## SUC3, Sucrose transport protein SUC3, Arabidopsis thaliana

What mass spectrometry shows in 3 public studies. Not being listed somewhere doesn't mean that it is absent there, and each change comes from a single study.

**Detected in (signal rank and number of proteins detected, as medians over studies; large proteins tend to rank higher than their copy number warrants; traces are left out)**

• cultured cells; #1600 of 2800 (1 study)
• cell suspension culture; #3100 of 4800 (1 study)

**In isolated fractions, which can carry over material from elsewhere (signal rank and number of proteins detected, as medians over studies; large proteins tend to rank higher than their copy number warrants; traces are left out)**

• seed, monosomes; #1400 of 6300 (1 study)
• seed, polysomes; #1300 of 5300 (1 study)